Bos taurus CAVIN4, Caveolae-associated protein 4 [A5PJI6]

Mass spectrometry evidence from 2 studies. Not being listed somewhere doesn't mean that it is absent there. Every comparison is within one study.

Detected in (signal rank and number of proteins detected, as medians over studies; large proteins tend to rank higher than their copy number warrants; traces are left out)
longissimus thoracis muscle [rank 320 of 600 (1 study)]
myoblasts [rank 2700 of 4800 (1 study)]

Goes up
conventional differentiation medium vs undifferentiated myoblasts in myoblast medium — primary bovine myoblast lines derived from skeletal muscle and expanded in culture — 4.5× (n=2)